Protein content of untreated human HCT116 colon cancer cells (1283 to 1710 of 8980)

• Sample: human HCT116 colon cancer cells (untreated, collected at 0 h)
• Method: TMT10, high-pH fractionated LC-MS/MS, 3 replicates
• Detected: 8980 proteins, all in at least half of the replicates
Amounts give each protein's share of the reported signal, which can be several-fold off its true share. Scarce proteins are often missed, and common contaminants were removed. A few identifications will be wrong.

| symbol | name | amount (%) |
| --- | --- | --- |
| NSFL1C | NSFL1 cofactor p47 | 0.016 |
| CSNK2A1/CSNK2A3 | Casein kinase II subunit alpha | 0.016 |
| PPME1 | Protein phosphatase methylesterase 1 | 0.016 |
| NUP214 | Nuclear pore complex protein Nup214 | 0.016 |
| AP1G1 | AP-1 complex subunit gamma-1 | 0.016 |
| TLN2 | Talin-2 | 0.016 |
| RNF20 | E3 ubiquitin-protein ligase BRE1A | 0.016 |
| DCBLD2 | Discoidin, CUB and LCCL domain-containing protein 2 | 0.016 |
| CHMP4B | Charged multivesicular body protein 4b | 0.016 |
| SLIRP | SRA stem-loop-interacting RNA-binding protein, mitochondrial | 0.016 |
| HEXB | Beta-hexosaminidase subunit beta | 0.016 |
| LACTB2 | Endoribonuclease LACTB2 | 0.016 |
| ABCF3 | ATP-binding cassette sub-family F member 3 | 0.016 |
| NHLRC2 | NHL repeat-containing protein 2 | 0.016 |
| HBS1L | HBS1-like protein | 0.016 |
| URB1 | Nucleolar pre-ribosomal-associated protein 1 | 0.016 |
| ESYT2 | Extended synaptotagmin-2 | 0.016 |
| SWAP70 | Switch-associated protein 70 | 0.016 |
| CAPZA1 | F-actin-capping protein subunit alpha-1 | 0.016 |
| OXCT1 | Succinyl-CoA:3-ketoacid coenzyme A transferase 1, mitochondrial | 0.016 |
| HADHB | Trifunctional enzyme subunit beta, mitochondrial | 0.016 |
| TP53BP1 | TP53-binding protein 1 | 0.016 |
| MTA1 | Metastasis-associated protein MTA1 | 0.016 |
| RBM12 | RNA-binding protein 12 | 0.016 |
| ERLIN1 | Erlin-1 | 0.016 |
| SNX5 | Sorting nexin-5 | 0.016 |
| PARN | Poly(A)-specific ribonuclease PARN | 0.016 |
| FKBP10 | Peptidyl-prolyl cis-trans isomerase FKBP10 | 0.016 |
| ARHGAP1 | Rho GTPase-activating protein 1 | 0.016 |
| PSMA5 | Proteasome subunit alpha type-5 | 0.016 |
| MRPS22 | Small ribosomal subunit protein mS22 | 0.016 |
| PKP3 | Plakophilin-3 | 0.016 |
| RMDN2 | Regulator of microtubule dynamics protein 2 | 0.016 |
| CRIP1 | Cysteine-rich protein 1 | 0.016 |
| NOSIP | Nitric oxide synthase-interacting protein | 0.016 |
| ZC3HAV1 | Zinc finger CCCH-type antiviral protein 1 | 0.016 |
| PUM1 | Pumilio homolog 1 | 0.016 |
| SLC25A24 | Mitochondrial adenyl nucleotide antiporter SLC25A24 | 0.016 |
| NAP1L4 | Nucleosome assembly protein 1-like 4 | 0.016 |
| GATAD2A | Transcriptional repressor p66-alpha | 0.016 |
| ANXA4 | Annexin A4 | 0.016 |
| SAMM50 | Sorting and assembly machinery component 50 homolog | 0.016 |
| DDT/DDTL | D-dopachrome decarboxylase | 0.016 |
| VIRMA | Protein virilizer homolog | 0.016 |
| CLASP1 | CLIP-associating protein 1 | 0.016 |
| TARDBP | TAR DNA-binding protein 43 | 0.016 |
| KIF23 | Kinesin-like protein KIF23 | 0.016 |
| ALCAM | CD166 antigen | 0.016 |
| UGP2 | UTP--glucose-1-phosphate uridylyltransferase | 0.016 |
| RAB3GAP1 | Rab3 GTPase-activating protein catalytic subunit | 0.016 |
| PBRM1 | Protein polybromo-1 | 0.016 |
| SRP14 | Signal recognition particle 14 kDa protein | 0.016 |
| ABCC1 | Multidrug resistance-associated protein 1 | 0.016 |
| COPS2 | COP9 signalosome complex subunit 2 | 0.016 |
| SEC13 | Protein SEC13 homolog | 0.016 |
| BSG | Basigin | 0.016 |
| KIF3B | Kinesin-like protein KIF3B | 0.016 |
| NSD2 | Histone-lysine N-methyltransferase NSD2 | 0.016 |
| SNU13 | NHP2-like protein 1 | 0.016 |
| PPA2 | Inorganic pyrophosphatase 2, mitochondrial | 0.016 |
| ROCK1 | Rho-associated protein kinase 1 | 0.016 |
| TMEM214 | Transmembrane protein 214 | 0.016 |
| SUB1 | Activated RNA polymerase II transcriptional coactivator p15 | 0.016 |
| EML4 | Echinoderm microtubule-associated protein-like 4 | 0.016 |
| S100A13 | Protein S100-A13 | 0.016 |
| IVD | Isovaleryl-CoA dehydrogenase, mitochondrial | 0.016 |
| CARM1 | Histone-arginine methyltransferase CARM1 | 0.016 |
| PSMD4 | 26S proteasome non-ATPase regulatory subunit 4 | 0.016 |
| PRRC2A | Protein PRRC2A | 0.016 |
| MALT1 | Mucosa-associated lymphoid tissue lymphoma translocation protein 1 | 0.016 |
| COX6C | Cytochrome c oxidase subunit 6C | 0.016 |
| RFC2 | Replication factor C subunit 2 | 0.016 |
| RBM12B | RNA-binding protein 12B | 0.016 |
| MAPK8IP3 | C-Jun-amino-terminal kinase-interacting protein 3 | 0.016 |
| PSMB2 | Proteasome subunit beta type-2 | 0.016 |
| TK1 | Thymidine kinase, cytosolic | 0.016 |
| LYPLA2 | Acyl-protein thioesterase 2 | 0.016 |
| PGP | Glycerol-3-phosphate phosphatase | 0.016 |
| RBM10 | RNA-binding protein 10 | 0.016 |
| VPS26A | Vacuolar protein sorting-associated protein 26A | 0.016 |
| CDC42 | Cell division control protein 42 homolog | 0.016 |
| BTAF1 | TATA-binding protein-associated factor 172 | 0.016 |
| SAAL1 | Protein SAAL1 | 0.016 |
| CSNK1A1/CSNK1A1L | Casein kinase I isoform alpha | 0.015 |
| CDH3 | Cadherin-3 | 0.015 |
| DPYSL3 | Dihydropyrimidinase-related protein 3 | 0.015 |
| ACOX1 | Peroxisomal acyl-coenzyme A oxidase 1 | 0.015 |
| FHL2 |  | 0.015 |
| SCRIB | Protein scribble homolog | 0.015 |
| ZW10 | Centromere/kinetochore protein zw10 homolog | 0.015 |
| LAMB1 | Laminin subunit beta-1 | 0.015 |
| ATP13A1 | Endoplasmic reticulum transmembrane helix translocase | 0.015 |
| CEP170 | Centrosomal protein of 170 kDa | 0.015 |
| ENAH | Protein enabled homolog | 0.015 |
| DCXR | L-xylulose reductase | 0.015 |
| COLGALT1 | Procollagen galactosyltransferase 1 | 0.015 |
| MT-CO2 | Cytochrome c oxidase subunit 2 | 0.015 |
| NDC80 | Kinetochore protein NDC80 homolog | 0.015 |
| EMC1 | ER membrane protein complex subunit 1 | 0.015 |
| SPECC1L | Cytospin-A | 0.015 |
| IGF2BP3 | Insulin-like growth factor 2 mRNA-binding protein 3 | 0.015 |
| NUP54 | Nucleoporin p54 | 0.015 |
| LUZP1 | Leucine zipper protein 1 | 0.015 |
| CRNKL1 | Crooked neck-like protein 1 | 0.015 |
| ETFB | Electron transfer flavoprotein subunit beta | 0.015 |
| SEC61A1 | Protein transport protein Sec61 subunit alpha isoform 1 | 0.015 |
| LMAN1 | Protein ERGIC-53 | 0.015 |
| CBFA2T2 | Protein CBFA2T2 | 0.015 |
| AGPS | Alkyldihydroxyacetonephosphate synthase, peroxisomal | 0.015 |
| INTS3 | Integrator complex subunit 3 | 0.015 |
| DNMBP | Dynamin-binding protein | 0.015 |
| RPIA | Ribose-5-phosphate isomerase | 0.015 |
| GRSF1 | G-rich sequence factor 1 | 0.015 |
| PRDX4 | Peroxiredoxin-4 | 0.015 |
| PPFIA1 | Liprin-alpha-1 | 0.015 |
| RAB1A | Ras-related protein Rab-1A | 0.015 |
| UFL1 | E3 UFM1-protein ligase 1 | 0.015 |
| GPATCH4 | G patch domain-containing protein 4 | 0.015 |
| WDR5 | WD repeat-containing protein 5 | 0.015 |
| ERP44 | Endoplasmic reticulum resident protein 44 | 0.015 |
| CALCOCO2 | Calcium-binding and coiled-coil domain-containing protein 2 | 0.015 |
| CFL2 | Cofilin-2 | 0.015 |
| RNPEP | Aminopeptidase B | 0.015 |
| NXF1 | Nuclear RNA export factor 1 | 0.015 |
| USP39 | Ubiquitin carboxyl-terminal hydrolase 39 | 0.015 |
| RABL6 | Rab-like protein 6 | 0.015 |
| CTNNBL1 | Beta-catenin-like protein 1 | 0.015 |
| PSMB5 | Proteasome subunit beta type-5 | 0.015 |
| OGFOD1 | Prolyl 3-hydroxylase OGFOD1 | 0.015 |
| HLTF | Helicase-like transcription factor | 0.015 |
| DAP3 | Small ribosomal subunit protein mS29 | 0.015 |
| USP24 | Ubiquitin carboxyl-terminal hydrolase 24 | 0.015 |
| SSBP1 | Single-stranded DNA-binding protein, mitochondrial | 0.015 |
| WDR46 | WD repeat-containing protein 46 | 0.015 |
| ZMAT2 | Zinc finger matrin-type protein 2 | 0.015 |
| RCL1 | RNA 3'-terminal phosphate cyclase-like protein | 0.015 |
| XRCC4 | DNA repair protein XRCC4 | 0.015 |
| XAB2 | Pre-mRNA-splicing factor SYF1 | 0.015 |
| DLGAP5 | Disks large-associated protein 5 | 0.015 |
| PHF3 | PHD finger protein 3 | 0.015 |
| PRKCD | Protein kinase C delta type | 0.015 |
| RBM22 | Pre-mRNA-splicing factor RBM22 | 0.015 |
| PTK2 | Focal adhesion kinase 1 | 0.015 |
| DCAF1 | DDB1- and CUL4-associated factor 1 | 0.015 |
| ACAD9 | Complex I assembly factor ACAD9, mitochondrial | 0.015 |
| LARP4 | La-related protein 4 | 0.015 |
| DIP2B | Disco-interacting protein 2 homolog B | 0.015 |
| OSBP | Oxysterol-binding protein 1 | 0.015 |
| VAPB | Vesicle-associated membrane protein-associated protein B/C | 0.015 |
| ALYREF | Aly/REF export factor | 0.015 |
| RPL27A | Large ribosomal subunit protein uL15 | 0.015 |
| MIA3 | Transport and Golgi organization protein 1 homolog | 0.015 |
| SRPK1 | SRSF protein kinase 1 | 0.015 |
| ILK | Scaffold protein ILK | 0.015 |
| ACTR2 | Actin-related protein 2 | 0.015 |
| MYO5A | Unconventional myosin-Va | 0.015 |
| DPYSL2 | Dihydropyrimidinase-related protein 2 | 0.015 |
| PRPSAP1 | Phosphoribosyl pyrophosphate synthase-associated protein 1 | 0.015 |
| MAP2K3 | Dual specificity mitogen-activated protein kinase kinase 3 | 0.015 |
| HMGCS1 | Hydroxymethylglutaryl-CoA synthase, cytoplasmic | 0.015 |
| SYNE2 | Nesprin-2 | 0.015 |
| CHMP2B | Charged multivesicular body protein 2b | 0.015 |
| EPS15L1 | Epidermal growth factor receptor substrate 15-like 1 | 0.015 |
| DNAJC13 | DnaJ homolog subfamily C member 13 | 0.015 |
| RAB10 | Ras-related protein Rab-10 | 0.015 |
| NCLN | BOS complex subunit NCLN | 0.015 |
| ATXN10 | Ataxin-10 | 0.015 |
| GOLM1 | Golgi membrane protein 1 | 0.015 |
| TIMM50 | Mitochondrial import inner membrane translocase subunit TIM50 | 0.014 |
| PDHX | Pyruvate dehydrogenase protein X component, mitochondrial | 0.014 |
| CDC42BPA | Serine/threonine-protein kinase MRCK alpha | 0.014 |
| TOR1AIP1 | Torsin-1A-interacting protein 1 | 0.014 |
| PKN1 | Serine/threonine-protein kinase N1 | 0.014 |
| ALDH16A1 | Aldehyde dehydrogenase family 16 member A1 | 0.014 |
| LARP4B | La-related protein 4B | 0.014 |
| ANKHD1 | Ankyrin repeat and KH domain-containing protein 1 | 0.014 |
| RPS15 | 40S ribosomal protein S15 | 0.014 |
| SUN1 | SUN domain-containing protein 1 | 0.014 |
| TOMM34 | Mitochondrial import receptor subunit TOM34 | 0.014 |
| TBRG4 | FAST kinase domain-containing protein 4 | 0.014 |
| PYCR2 | Pyrroline-5-carboxylate reductase 2 | 0.014 |
| ACTG1 | Actin, cytoplasmic 2 | 0.014 |
| CEP350 | Centrosome-associated protein 350 | 0.014 |
| H2AZ2/H2AZ1 | Histone H2A.V | 0.014 |
| NCAM1 | Neural cell adhesion molecule 1 | 0.014 |
| BAG3 | BAG family molecular chaperone regulator 3 | 0.014 |
| NFKB1 | Nuclear factor NF-kappa-B p105 subunit | 0.014 |
| STAT3 | Signal transducer and activator of transcription 3 | 0.014 |
| BUB1B | Mitotic checkpoint serine/threonine-protein kinase BUB1 beta | 0.014 |
| TRIOBP | TRIO and F-actin-binding protein | 0.014 |
| PMPCA | Mitochondrial-processing peptidase subunit alpha | 0.014 |
| USP15 | Ubiquitin carboxyl-terminal hydrolase 15 | 0.014 |
| SETD3 | Actin-histidine N-methyltransferase | 0.014 |
| PSMD5 | 26S proteasome non-ATPase regulatory subunit 5 | 0.014 |
| RHEB | GTP-binding protein Rheb | 0.014 |
| RACGAP1 | Rac GTPase-activating protein 1 | 0.014 |
| RAB6A | Ras-related protein Rab-6A | 0.014 |
| EWSR1 | RNA-binding protein EWS | 0.014 |
| ARHGAP12 | Rho GTPase-activating protein 12 | 0.014 |
| GGCT | Gamma-glutamylcyclotransferase | 0.014 |
| VPS29 | Vacuolar protein sorting-associated protein 29 | 0.014 |
| SYAP1 | Synapse-associated protein 1 | 0.014 |
| RBBP6 | E3 ubiquitin-protein ligase RBBP6 | 0.014 |
| SPTLC1 | Serine palmitoyltransferase 1 | 0.014 |
| NOL8 | Nucleolar protein 8 | 0.014 |
| ERCC6L | DNA excision repair protein ERCC-6-like | 0.014 |
| PTK7 | Inactive tyrosine-protein kinase 7 | 0.014 |
| UAP1 | UDP-N-acetylhexosamine pyrophosphorylase | 0.014 |
| OXSR1 | Serine/threonine-protein kinase OSR1 | 0.014 |
| PRKACA | cAMP-dependent protein kinase catalytic subunit alpha | 0.014 |
| PDE12 | 2',5'-phosphodiesterase 12 | 0.014 |
| VWA8 | von Willebrand factor A domain-containing protein 8 | 0.014 |
| VPS13C | Intermembrane lipid transfer protein VPS13C | 0.014 |
| KLC1 | Kinesin light chain 1 | 0.014 |
| HIP1R | Huntingtin-interacting protein 1-related protein | 0.014 |
| SERPINB9 | Serpin B9 | 0.014 |
| FDXR | NADPH:adrenodoxin oxidoreductase, mitochondrial | 0.014 |
| UTRN | Utrophin | 0.014 |
| CLTA | Clathrin light chain A | 0.014 |
| ATP6V1E1 | V-type proton ATPase subunit E 1 | 0.014 |
| PAPOLA | Poly(A) polymerase alpha | 0.014 |
| KRI1 | Protein KRI1 homolog | 0.014 |
| NUCKS1 | Nuclear ubiquitous casein and cyclin-dependent kinase substrate 1 | 0.014 |
| ARFGAP2 | ADP-ribosylation factor GTPase-activating protein 2 | 0.014 |
| SDHB | Succinate dehydrogenase [ubiquinone] iron-sulfur subunit, mitochondrial | 0.014 |
| ARHGEF7 | Rho guanine nucleotide exchange factor 7 | 0.014 |
| RANBP3 | Ran-binding protein 3 | 0.014 |
| RAB18 | Ras-related protein Rab-18 | 0.014 |
| DDX41 | Probable ATP-dependent RNA helicase DDX41 | 0.014 |
| NUP37 | Nucleoporin Nup37 | 0.014 |
| MYL6 | Myosin light polypeptide 6 | 0.014 |
| TACC3 | Transforming acidic coiled-coil-containing protein 3 | 0.014 |
| LGALS3BP | Galectin-3-binding protein | 0.014 |
| SUCLA2 | Succinate--CoA ligase [ADP-forming] subunit beta, mitochondrial | 0.014 |
| CNP | 2',3'-cyclic-nucleotide 3'-phosphodiesterase | 0.014 |
| WAPL | Wings apart-like protein homolog | 0.014 |
| NFXL1 | NF-X1-type zinc finger protein NFXL1 | 0.014 |
| INPP5F | Phosphatidylinositide phosphatase SAC2 | 0.014 |
| CIT | Citron Rho-interacting kinase | 0.014 |
| POLA1 | DNA polymerase alpha catalytic subunit | 0.014 |
| CHAF1A | Chromatin assembly factor 1 subunit A | 0.014 |
| ZZEF1 | Zinc finger ZZ-type and EF-hand domain-containing protein 1 | 0.014 |
| CRABP2 | Cellular retinoic acid-binding protein 2 | 0.014 |
| G3BP2 | Ras GTPase-activating protein-binding protein 2 | 0.014 |
| NANS | N-acetylneuraminate-9-phosphate synthase | 0.014 |
| CAPNS1 | Calpain small subunit 1 | 0.014 |
| MCTS1 | Malignant T-cell-amplified sequence 1 | 0.014 |
| TSN | Translin | 0.014 |
| SLC12A2 | Solute carrier family 12 member 2 | 0.014 |
| GLRX3 | Glutaredoxin-3 | 0.014 |
| YBX3 | Y-box-binding protein 3 | 0.014 |
| ERC1 | ELKS/Rab6-interacting/CAST family member 1 | 0.014 |
| MYG1 | MYG1 exonuclease | 0.014 |
| OAS3 | 2'-5'-oligoadenylate synthase 3 | 0.014 |
| ESRP1 | Epithelial splicing regulatory protein 1 | 0.014 |
| CPT1A | Carnitine O-palmitoyltransferase 1, liver isoform | 0.014 |
| PKN2 | Serine/threonine-protein kinase N2 | 0.014 |
| CYC1 | Cytochrome c1, heme protein, mitochondrial | 0.014 |
| UBAP2 | Ubiquitin-associated protein 2 | 0.013 |
| HDGFL2 | Hepatoma-derived growth factor-related protein 2 | 0.013 |
| SRSF9 | Serine/arginine-rich splicing factor 9 | 0.013 |
| JPT1 | Jupiter microtubule associated homolog 1 | 0.013 |
| TBC1D4 | TBC1 domain family member 4 | 0.013 |
| SAR1A | Small COPII coat GTPase SAR1A | 0.013 |
| MOGS | Mannosyl-oligosaccharide glucosidase | 0.013 |
| HSPBP1 | Hsp70-binding protein 1 | 0.013 |
| ANAPC7 | Anaphase-promoting complex subunit 7 | 0.013 |
| SBNO1 | Protein strawberry notch homolog 1 | 0.013 |
| GCC2 | GRIP and coiled-coil domain-containing protein 2 | 0.013 |
| TEAD1 | Transcriptional enhancer factor TEF-1 | 0.013 |
| GCLC | Glutamate--cysteine ligase catalytic subunit | 0.013 |
| RAB8A | Ras-related protein Rab-8A | 0.013 |
| RNF213 | E3 ubiquitin-protein ligase RNF213 | 0.013 |
| PPIL4 | Peptidyl-prolyl cis-trans isomerase-like 4 | 0.013 |
| GPD1L | Glycerol-3-phosphate dehydrogenase 1-like protein | 0.013 |
| SAP30BP | SAP30-binding protein | 0.013 |
| KIF15 | Kinesin-like protein KIF15 | 0.013 |
| AGFG1 | Arf-GAP domain and FG repeat-containing protein 1 | 0.013 |
| MYO1E | Unconventional myosin-Ie | 0.013 |
| BAG6 | Large proline-rich protein BAG6 | 0.013 |
| HNRNPH3 | Heterogeneous nuclear ribonucleoprotein H3 | 0.013 |
| KIF1B | Kinesin-like protein KIF1B | 0.013 |
| SMAP | Small acidic protein | 0.013 |
| MTPN | Myotrophin | 0.013 |
| TWF2 | Twinfilin-2 | 0.013 |
| NIP7 | 60S ribosome subunit biogenesis protein NIP7 homolog | 0.013 |
| PRRC1 | Protein PRRC1 | 0.013 |
| CISD2 | CDGSH iron-sulfur domain-containing protein 2 | 0.013 |
| ME2 | NAD-dependent malic enzyme, mitochondrial | 0.013 |
| TRIP11 | Thyroid receptor-interacting protein 11 | 0.013 |
| CUL5 | Cullin-5 | 0.013 |
| TSG101 | Tumor susceptibility gene 101 protein | 0.013 |
| SF3A2 | Splicing factor 3A subunit 2 | 0.013 |
| PUM2 | Pumilio homolog 2 | 0.013 |
| REEP5 | Receptor expression-enhancing protein 5 | 0.013 |
| RBBP5 | Retinoblastoma-binding protein 5 | 0.013 |
| NOM1 | Nucleolar MIF4G domain-containing protein 1 | 0.013 |
| COMT | Catechol O-methyltransferase | 0.013 |
| ZC3H18 | Zinc finger CCCH domain-containing protein 18 | 0.013 |
| CPSF2 | Cleavage and polyadenylation specificity factor subunit 2 | 0.013 |
| YME1L1 | ATP-dependent zinc metalloprotease YME1L1 | 0.013 |
| PTPN12 | Tyrosine-protein phosphatase non-receptor type 12 | 0.013 |
| PTPA | Serine/threonine-protein phosphatase 2A activator | 0.013 |
| TTC27 | Tetratricopeptide repeat protein 27 | 0.013 |
| MAT2B | Methionine adenosyltransferase 2 subunit beta | 0.013 |
| RMDN3 | Regulator of microtubule dynamics protein 3 | 0.013 |
| RNMT | mRNA cap guanine-N(7) methyltransferase | 0.013 |
| CWC22 | Pre-mRNA-splicing factor CWC22 homolog | 0.013 |
| SCYL1 | N-terminal kinase-like protein | 0.013 |
| UBE2Z | Ubiquitin-conjugating enzyme E2 Z | 0.013 |
| AKAP8L | A-kinase anchor protein 8-like | 0.013 |
| CIRBP | Cold-inducible RNA-binding protein | 0.013 |
| PPP6R2 | Serine/threonine-protein phosphatase 6 regulatory subunit 2 | 0.013 |
| ETFDH | Electron transfer flavoprotein-ubiquinone oxidoreductase, mitochondrial | 0.013 |
| FDPS | Farnesyl pyrophosphate synthase | 0.013 |
| MRPS9 | Small ribosomal subunit protein uS9m | 0.013 |
| HIBCH | 3-hydroxyisobutyryl-CoA hydrolase, mitochondrial | 0.013 |
| CDC16 | Cell division cycle protein 16 homolog | 0.013 |
| PPIG | Peptidyl-prolyl cis-trans isomerase G | 0.013 |
| THOC3 | THO complex subunit 3 | 0.013 |
| RIOX2 | Ribosomal oxygenase 2 | 0.013 |
| DHX37 | Probable ATP-dependent RNA helicase DHX37 | 0.013 |
| CBX1 | Chromobox protein homolog 1 | 0.013 |
| RSF1 | Remodeling and spacing factor 1 | 0.013 |
| STUB1 | E3 ubiquitin-protein ligase CHIP | 0.013 |
| CDC27 | Cell division cycle protein 27 homolog | 0.013 |
| NIFK | MKI67 FHA domain-interacting nucleolar phosphoprotein | 0.013 |
| MRPS23 | Small ribosomal subunit protein mS23 | 0.013 |
| ACP1 | Low molecular weight phosphotyrosine protein phosphatase | 0.013 |
| ACTL6A | Actin-like protein 6A | 0.013 |
| GFUS | GDP-L-fucose synthase | 0.013 |
| SOD2 | Superoxide dismutase [Mn], mitochondrial | 0.013 |
| GLS | Glutaminase kidney isoform, mitochondrial | 0.013 |
| RAI14 | Ankycorbin | 0.013 |
| IPO4 | Importin-4 | 0.013 |
| XPOT | Exportin-T | 0.013 |
| GMPPA | Mannose-1-phosphate guanylyltransferase regulatory subunit alpha | 0.013 |
| ILVBL | 2-hydroxyacyl-CoA lyase 2 | 0.013 |
| PSME4 | Proteasome activator complex subunit 4 | 0.013 |
| PDXDC1 | Pyridoxal-dependent decarboxylase domain-containing protein 1 | 0.013 |
| EIF4E | Eukaryotic translation initiation factor 4E | 0.013 |
| ECE1 | Endothelin-converting enzyme 1 | 0.013 |
| PMPCB | Mitochondrial-processing peptidase subunit beta | 0.013 |
| PPP4R3A | Serine/threonine-protein phosphatase 4 regulatory subunit 3A | 0.013 |
| TSFM | Elongation factor Ts, mitochondrial | 0.013 |
| MFAP1 | Microfibrillar-associated protein 1 | 0.013 |
| RAC1/RAC3 | Ras-related C3 botulinum toxin substrate 1 | 0.013 |
| BOD1L1 | Biorientation of chromosomes in cell division protein 1-like 1 | 0.013 |
| SDF4 | 45 kDa calcium-binding protein | 0.013 |
| HMGA2 | High mobility group protein HMGI-C | 0.013 |
| PHPT1 | 14 kDa phosphohistidine phosphatase | 0.013 |
| YWHAB | 14-3-3 protein beta/alpha | 0.013 |
| CAVIN1 | Caveolae-associated protein 1 | 0.013 |
| ECHDC1 | Ethylmalonyl-CoA decarboxylase | 0.013 |
| INTS1 | Integrator complex subunit 1 | 0.013 |
| AIMP2 | Aminoacyl tRNA synthase complex-interacting multifunctional protein 2 | 0.013 |
| ZPR1 | Zinc finger protein ZPR1 | 0.013 |
| GAK | Cyclin-G-associated kinase | 0.013 |
| EIF4G3 | Eukaryotic translation initiation factor 4 gamma 3 | 0.013 |
| POLDIP2 | Polymerase delta-interacting protein 2 | 0.013 |
| MACROH2A2 | Core histone macro-H2A.2 | 0.013 |
| TXLNG | Gamma-taxilin | 0.013 |
| ELP1 | Elongator complex protein 1 | 0.013 |
| ACSL4 | Long-chain-fatty-acid--CoA ligase 4 | 0.013 |
| VAV2 | Guanine nucleotide exchange factor VAV2 | 0.013 |
| NSDHL | Sterol-4-alpha-carboxylate 3-dehydrogenase, decarboxylating | 0.013 |
| LUC7L2 | Putative RNA-binding protein Luc7-like 2 | 0.013 |
| CAMSAP2 | Calmodulin-regulated spectrin-associated protein 2 | 0.013 |
| PDLIM1 | PDZ and LIM domain protein 1 | 0.013 |
| TRIP13 | Pachytene checkpoint protein 2 homolog | 0.013 |
| BOLA2 | BolA-like protein 2 | 0.013 |
| CBX5 | Chromobox protein homolog 5 | 0.013 |
| TOMM40 | Mitochondrial import receptor subunit TOM40 homolog | 0.013 |
| PLOD3 | Multifunctional procollagen lysine hydroxylase and glycosyltransferase LH3 | 0.013 |
| ACBD3 | Golgi resident protein GCP60 | 0.013 |
| NAXE | NAD(P)H-hydrate epimerase | 0.013 |
| POLR2E | DNA-directed RNA polymerases I, II, and III subunit RPABC1 | 0.013 |
| TFIP11 | Tuftelin-interacting protein 11 | 0.013 |
| SDCBP | Syntenin-1 | 0.013 |
| EFHD2 | EF-hand domain-containing protein D2 | 0.013 |
| XRN1 | 5'-3' exoribonuclease 1 | 0.013 |
| BAZ1A | Bromodomain adjacent to zinc finger domain protein 1A | 0.013 |
| MPP7 | MAGUK p55 subfamily member 7 | 0.013 |
| ACOT9 | Acyl-coenzyme A thioesterase 9, mitochondrial | 0.013 |
| RAE1 | mRNA export factor RAE1 | 0.013 |
| CDC42BPB | Serine/threonine-protein kinase MRCK beta | 0.013 |
| DHX38 | Pre-mRNA-splicing factor ATP-dependent RNA helicase PRP16 | 0.013 |
| AGK | Acylglycerol kinase, mitochondrial | 0.013 |
| NSD1 | Histone-lysine N-methyltransferase, H3 lysine-36 specific | 0.013 |
| C1QBP | Complement component 1 Q subcomponent-binding protein, mitochondrial | 0.012 |
| DNAJC3 | DnaJ homolog subfamily C member 3 | 0.012 |
| TRIM33 | E3 ubiquitin-protein ligase TRIM33 | 0.012 |
| SMARCD2 | SWI/SNF-related matrix-associated actin-dependent regulator of chromatin subfamily D member 2 | 0.012 |
| CLPB | Mitochondrial disaggregase | 0.012 |
| TRMT1 | tRNA (guanine(26)-N(2))-dimethyltransferase | 0.012 |
| ALDH3A2 | Aldehyde dehydrogenase family 3 member A2 | 0.012 |
| PLK1 | Serine/threonine-protein kinase PLK1 | 0.012 |
| SEC24C | Protein transport protein Sec24C | 0.012 |
| PRKAR2A | cAMP-dependent protein kinase type II-alpha regulatory subunit | 0.012 |
| DCTN2 | Dynactin subunit 2 | 0.012 |
| CLTB | Clathrin light chain B | 0.012 |
| NDUFA8 | NADH dehydrogenase [ubiquinone] 1 alpha subcomplex subunit 8 | 0.012 |
| SEC16A | Protein transport protein Sec16A | 0.012 |
| PHF6 | PHD finger protein 6 | 0.012 |
| GALE | UDP-glucose 4-epimerase | 0.012 |
| PNO1 | RNA-binding protein PNO1 | 0.012 |
| IPO11 | Importin-11 | 0.012 |
| UBE3A | Ubiquitin-protein ligase E3A | 0.012 |
| PTPN2 | Tyrosine-protein phosphatase non-receptor type 2 | 0.012 |
| GORASP2 | Golgi reassembly-stacking protein 2 | 0.012 |
| FAF2 | FAS-associated factor 2 | 0.012 |
| TPD52 | Tumor protein D52 | 0.012 |
| NUDT5 | ADP-sugar pyrophosphatase | 0.012 |
| ANAPC1 | Anaphase-promoting complex subunit 1 | 0.012 |
| GOPC | Golgi-associated PDZ and coiled-coil motif-containing protein | 0.012 |
| KDM1A | Lysine-specific histone demethylase 1A | 0.012 |
| ZC3H14 | Zinc finger CCCH domain-containing protein 14 | 0.012 |
| MAP4K4 | Mitogen-activated protein kinase kinase kinase kinase 4 | 0.012 |
| C11orf98 | Uncharacterized protein C11orf98 | 0.012 |
| SNRPG/SNRPGP15 | Small nuclear ribonucleoprotein G | 0.012 |
| SRI | Sorcin | 0.012 |
| CEP290 | Centrosomal protein of 290 kDa | 0.012 |
| SACM1L | Phosphatidylinositol-3-phosphatase SAC1 | 0.012 |
| TTC4 | Tetratricopeptide repeat protein 4 | 0.012 |
| MMS19 | MMS19 nucleotide excision repair protein homolog | 0.012 |
| MAD1L1 | Mitotic spindle assembly checkpoint protein MAD1 | 0.012 |
| ATP2B1 | Plasma membrane calcium-transporting ATPase 1 | 0.012 |
| AP3S1 | AP-3 complex subunit sigma-1 | 0.012 |